## Proteome of human KOLF2.1J iPSC-derived neurons at day 28 of differentiation compared with undifferentiated iPSCs (1 to 220 of 4849)

The human iPSC line KOLF2.1J was grown on Matrigel and differentiated into neurons over a four-week time course. Whole-cell lysates of neurons at day 28 were compared with those of the undifferentiated stem cells. Proteins were quantified label-free by single-shot data-independent acquisition with FAIMS ion-mobility filtering at a compensation voltage of -35 V.

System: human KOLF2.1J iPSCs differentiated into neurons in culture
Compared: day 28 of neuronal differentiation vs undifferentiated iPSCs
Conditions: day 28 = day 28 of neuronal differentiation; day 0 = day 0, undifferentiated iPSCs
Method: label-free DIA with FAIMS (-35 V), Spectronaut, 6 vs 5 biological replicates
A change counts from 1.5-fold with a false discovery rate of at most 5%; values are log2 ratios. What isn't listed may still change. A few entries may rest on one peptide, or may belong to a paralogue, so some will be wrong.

Of 7059 proteins tested, 2392 were higher and 2457 lower in “day 28” than in “day 0”.

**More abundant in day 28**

| Gene | Accession | Log2 fold change | q |
| --- | --- | --- | --- |
| SYT5 | O00445 | +15.5 | 8e-11 |
| PLPPR1 | Q8TBJ4 | +14.9 | 1e-10 |
| CHRNA4 | P43681 | +14.3 | 2e-13 |
| SNAP25 | P60880 | +14.2 | 3e-05 |
| PSD2 | Q9BQI7 | +14.1 | 5e-12 |
| KIAA0513 | O60268 | +13.8 | 1e-12 |
| POU4F1 | Q01851 | +13.8 | 1e-10 |
| ACSL6 | Q9UKU0 | +13.5 | 1e-10 |
| FBXL2 | Q9UKC9 | +13.4 | 1e-09 |
| SH2D3C | Q8N5H7 | +13.2 | 3e-10 |
| INA | Q16352 | +12.7 | 3e-10 |
| IDUA | P35475 | +12.6 | 2e-10 |
| PPFIA2 | O75334 | +12.5 | 0.0002 |
| CPNE4 | Q96A23 | +12.4 | 6e-09 |
| PCSK2 | P16519 | +11.9 | 5e-09 |
| ZEB1 | P37275 | +11.4 | 3e-07 |
| FRY | Q5TBA9 | +11.3 | 0.0002 |
| GRIA2 | P42262 | +11.3 | 4e-09 |
| CHD5 | Q8TDI0 | +11.0 | 5e-09 |
| KCNH2 | Q12809 | +10.7 | 0.0002 |
| TRIM67 | Q6ZTA4 | +10.7 | 0.0002 |
| CARMIL3 | Q8ND23 | +10.5 | 0.0003 |
| MAPT | I3L170 | +10.5 | 2e-14 |
| NEFL | P07196 | +10.2 | 4e-08 |
| XKR4 | Q5GH76 | +10.2 | 0.001 |
| KCNT2 | Q6UVM3 | +10.1 | 0.0001 |
| C1QTNF4 | Q9BXJ3 | +10.1 | 0.001 |
| AMER2 | Q8N7J2 | +9.9 | 0.002 |
| FAM171B | Q6P995 | +9.7 | 0.0009 |
| GFRA1 | P56159 | +9.6 | 0.003 |
| SLIT1 | O75093 | +9.5 | 0.002 |
| MAP7D2 | Q96T17 | +9.3 | 0.002 |
| PLEKHH3 | Q7Z736 | +9.2 | 0.0007 |
| PLXNA3 | P51805 | +9.0 | 0.003 |
| INPP1 | P49441 | +8.8 | 0.002 |
| SYNM | O15061 | +8.8 | 0.01 |
| SPOCK2 | Q92563 | +8.4 | 0.005 |
| CDH13 | P55290 | +8.3 | 1e-09 |
| SGSM2 | O43147 | +8.3 | 0.006 |
| SCN3A | Q9NY46 | +8.1 | 0.0004 |
| PRKG2 | Q13237 | +8.1 | 0.001 |
| DOC2A | Q14183 | +8.0 | 0.008 |
| SRCIN1 | Q9C0H9 | +7.6 | 0.0005 |
| EDIL3 | O43854 | +7.6 | 1e-14 |
| DCX | O43602 | +7.4 | 3e-14 |
| LANCL3 | Q6ZV70 | +7.4 | 3e-08 |
| DCLK1 | O15075 | +7.3 | 2e-14 |
| PRKG1 | Q13976 | +7.3 | 0.0007 |
| NCAM1 | P13591 | +7.3 | 5e-12 |
| OTC | P00480 | +7.2 | 0.002 |
| RTN1 | Q16799 | +7.2 | 1e-12 |
| RAB31 | Q13636 | +7.2 | 3e-06 |
| TMOD2 | Q9NZR1 | +7.2 | 3e-10 |
| RHOB | P62745 | +7.0 | 2e-10 |
| DPYSL5 | Q9BPU6 | +7.0 | 7e-15 |

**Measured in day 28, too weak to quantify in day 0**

| Gene name | Protein id | Replicates detected |
| --- | --- | --- |
| CNRIP1 | Q96F85 | 6/6 |
| REEP1 | Q9H902 | 6/6 |
| ELAVL4 | P26378 | 6/6 |
| ELAVL3 | Q14576 | 6/6 |
| SLC18A3 | Q16572 | 6/6 |
| SV2B | Q7L1I2 | 6/6 |
| TMEFF2 | Q9UIK5 | 6/6 |
| SULT4A1 | Q9BR01 | 6/6 |
| DMTN | Q08495 | 6/6 |
| TMEM132E | Q6IEE7 | 6/6 |
| MPP3 | Q13368 | 6/6 |
| DNER | Q8NFT8 | 6/6 |
| GOLGA7B | Q2TAP0 | 6/6 |
| SLC1A2 | P43004 | 6/6 |
| CLVS1 | Q8IUQ0 | 6/6 |
| P2RX3 | P56373 | 6/6 |
| ME3 | Q16798 | 6/6 |
| CCDC92 | Q53HC0 | 6/6 |
| PLPPR2 | Q96GM1 | 6/6 |
| KCNQ2 | O43526 | 6/6 |
| LY6H | O94772 | 6/6 |
| ATP2B2 | A0A2U3TZI3 | 6/6 |
| ADAP1 | O75689 | 6/6 |
| HCN3 | Q9P1Z3 | 6/6 |
| ANKS1B | Q7Z6G8 | 6/6 |
| NEFH | P12036 | 6/6 |
| SLC35F3 | Q8IY50 | 5/6 |
| DHX58 | Q96C10 | 5/6 |
| TSPAN7 | P41732 | 6/6 |
| ALDH8A1 | Q9H2A2 | 6/6 |
| CELF3 | Q5SZQ8 | 6/6 |
| CNTN5 | O94779 | 6/6 |
| GPM6A | P51674 | 6/6 |
| CPNE7 | Q9UBL6 | 6/6 |
| PTPRN | Q16849 | 6/6 |
| ST8SIA1 | Q92185 | 6/6 |
| VASH1 | Q7L8A9 | 6/6 |
| PTPRN2 | Q92932 | 6/6 |
| DACH1 | Q9UI36 | 6/6 |
| GRK5 | P34947 | 6/6 |
| LRFN5 | Q96NI6 | 6/6 |
| SAMD14 | Q8IZD0 | 6/6 |
| SCN3B | Q9NY72 | 6/6 |
| MICU3 | Q86XE3 | 6/6 |
| PPP1R3E | Q9H7J1 | 6/6 |
| APLP1 | P51693 | 6/6 |
| DPF3 | Q92784 | 6/6 |
| CPLX2 | Q6PUV4 | 6/6 |
| MTUS2 | Q5JR59 | 6/6 |
| RPH3A | Q9Y2J0 | 6/6 |
| CELF4 | Q9BZC1 | 6/6 |
| ADRA2A | P08913 | 6/6 |
| CPLX1 | O14810 | 6/6 |
| PBLD | P30039 | 6/6 |
| TMEM121B | Q9BXQ6 | 6/6 |

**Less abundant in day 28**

| Symbol | Protein id | Log2 fold change | q |
| --- | --- | --- | --- |
| RBM47 | A0AV96 | -13.3 | 1e-10 |
| DAPK3 | O43293 | -11.5 | 3e-09 |
| WDR76 | Q9H967 | -10.3 | 3e-08 |
| JMJD1C | Q15652 | -9.9 | 0.001 |
| WDR75 | Q8IWA0 | -9.6 | 0.003 |
| UBXN2A | P68543 | -7.8 | 0.02 |
| TSKU | Q8WUA8 | -7.5 | 0.01 |
| PRKCZ | Q05513 | -7.5 | 0.02 |
| MMP25 | Q9NPA2 | -7.0 | 0.008 |
| E2F6 | O75461 | -6.9 | 0.01 |
| CUX1 | Q13948 | -6.7 | 0.02 |
| DNMT3B | Q9UBC3 | -5.9 | 1e-11 |
| PLK1 | P53350 | -5.8 | 8e-10 |
| CAPG | P40121 | -5.6 | 8e-08 |
| SALL4 | Q9UJQ4 | -5.4 | 3e-11 |
| TJP2 | Q9UDY2 | -5.3 | 4e-06 |
| YBX3 | P16989 | -5.2 | 2e-13 |
| LAMB1 | P07942 | -5.2 | 2e-12 |
| IQGAP1 | P46940 | -5.2 | 5e-12 |
| DPPA4 | Q7L190 | -5.2 | 8e-09 |
| APOE | P02649 | -5.0 | 2e-11 |
| CLDN6 | P56747 | -5.0 | 6e-09 |
| SALL2 | F5H433 | -4.9 | 2e-12 |
| ALPL | P05186 | -4.9 | 1e-08 |
| KRT18 | P05783 | -4.8 | 4e-11 |
| SORL1 | Q92673 | -4.8 | 0.04 |
| KRT8 | P05787 | -4.8 | 1e-11 |
| LIN28A | Q9H9Z2 | -4.7 | 6e-13 |
| MIS18BP1 | Q6P0N0 | -4.6 | 1e-07 |
| HSPG2 | P98160 | -4.6 | 2e-10 |
| STK26 | Q9P289 | -4.6 | 4e-07 |
| ESRP1 | Q6NXG1 | -4.6 | 1e-10 |
| PLS3 | P13797 | -4.5 | 1e-09 |
| RNASEH2C | Q8TDP1 | -4.5 | 9e-06 |
| CDK1 | P06493 | -4.5 | 7e-08 |
| CALD1 | E7EX44 | -4.4 | 5e-09 |
| OCLN | Q16625 | -4.4 | 8e-07 |
| LAMC1 | P11047 | -4.4 | 3e-11 |
| SFRP1 | Q8N474 | -4.3 | 6e-10 |
| TATDN1 | Q6P1N9 | -4.3 | 2e-05 |
| CTDSPL2 | Q05D32 | -4.3 | 2e-05 |
| CHAF1A | Q13111 | -4.3 | 7e-07 |
| HELLS | Q9NRZ9 | -4.2 | 6e-11 |
| NCAPH | Q15003 | -4.2 | 1e-08 |
| ITGA6 | P23229 | -4.2 | 5e-12 |
| MCM3 | P25205 | -4.2 | 2e-12 |
| CNN2 | Q99439 | -4.2 | 3e-10 |
| NCAPG | Q9BPX3 | -4.2 | 6e-11 |
| MAN2A1 | Q16706 | -4.2 | 2e-08 |
| UBE2S | Q16763 | -4.2 | 3e-10 |
| DNMT3A | Q9Y6K1 | -4.1 | 5e-08 |
| TOP2A | P11388 | -4.1 | 4e-10 |
| GPX8 | Q8TED1 | -4.1 | 2e-11 |
| ZC3H15 | Q8WU90 | -4.1 | 4e-06 |
| MCM5 | P33992 | -4.1 | 2e-12 |

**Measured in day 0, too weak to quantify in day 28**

| Gene | Protein id | Replicates detected |
| --- | --- | --- |
| EPCAM | P16422 | 5/5 |
| POU5F1 | Q01860 | 5/5 |
| VRTN | Q9H8Y1 | 5/5 |
| COL18A1 | P39060 | 5/5 |
| RPL22L1 | Q6P5R6 | 5/5 |
| TRIP6 | Q15654 | 5/5 |
| GJA1 | P17302 | 5/5 |
| AP1M2 | Q9Y6Q5 | 5/5 |
| COL4A1 | P02462 | 5/5 |
| F11R | Q9Y624 | 5/5 |
| TTK | P33981 | 5/5 |
| P3H3 | Q8IVL6 | 5/5 |
| FGFR2 | P21802 | 5/5 |
| PSME3IP1 | Q9GZU8 | 5/5 |
| FAM162A | Q96A26 | 5/5 |
| STX3 | Q13277 | 5/5 |
| PMAIP1 | Q13794 | 5/5 |
| NECAP2 | Q9NVZ3 | 5/5 |
| NHERF1 | O14745 | 5/5 |
| UNG | P13051 | 5/5 |
| CYP2S1 | Q96SQ9 | 5/5 |
| TRIP10 | W4VSQ9 | 5/5 |
| RAB34 | Q9BZG1 | 5/5 |
| TPX2 | Q9ULW0 | 5/5 |
| NFYC | Q13952 | 4/5 |
| CCNA2 | P20248 | 5/5 |
| CXCL12 | P48061 | 5/5 |
| MASTL | Q96GX5 | 5/5 |
| SPINT1 | O43278 | 5/5 |
| VAMP8 | Q9BV40 | 5/5 |
| CDCA7L | Q96GN5 | 5/5 |
| LSR | M0QZL9 | 5/5 |
| ZNF217 | O75362 | 5/5 |
| SDC4 | P31431 | 5/5 |
| SYPL1 | Q16563 | 5/5 |
| GSDMD | P57764 | 5/5 |
| AURKB | Q96GD4 | 5/5 |
| HMOX1 | P09601 | 5/5 |
| AURKA | O14965 | 5/5 |
| NANOGP8/NANOGP1/NANOG | Q6NSW7 | 5/5 |
| DNAJB6 | A0A0J9YX62 | 5/5 |
| NDC80 | O14777 | 5/5 |
| PTTG1/PTTG2 | O95997 | 5/5 |
| GMNN | O75496 | 5/5 |
| ERBB2 | P04626 | 5/5 |
| ARHGAP8 | P85298 | 5/5 |
| CECR2 | Q9BXF3 | 5/5 |
| PTPN6 | P29350 | 5/5 |
| PACSIN3 | Q9UKS6 | 5/5 |
| AK6 | Q9Y3D8 | 5/5 |
| KCTD14 | Q9BQ13 | 5/5 |
| SORBS3 | O60504 | 5/5 |
| CDCA5 | Q96FF9 | 5/5 |
| PPAN | Q9NQ55 | 5/5 |
| GRB7 | Q14451 | 5/5 |

Proteins gained by the neurons are largely synaptic and neuronal: SNAP25, synaptotagmin-5, complexin-1, SV2B, the glutamate receptor GRIA2, the neurofilament proteins alpha-internexin and NEFL, tau (MAPT) and the neuronal RNA-binding proteins ELAVL3 and ELAVL4. The acetylcholine receptor subunit CHRNA4, the vesicular acetylcholine transporter SLC18A3 and the transcription factor POU4F1 also rise, which points to a cholinergic, sensory-like identity. On the stem-cell side, OCT4 (POU5F1), EPCAM and AXL were not detected in the neurons, while LIN28A, DPPA4, SALL4, DNMT3B, claudin-6, keratins 8 and 18 and the mitotic kinase PLK1 fall sharply, as expected when dividing pluripotent cells become post-mitotic neurons.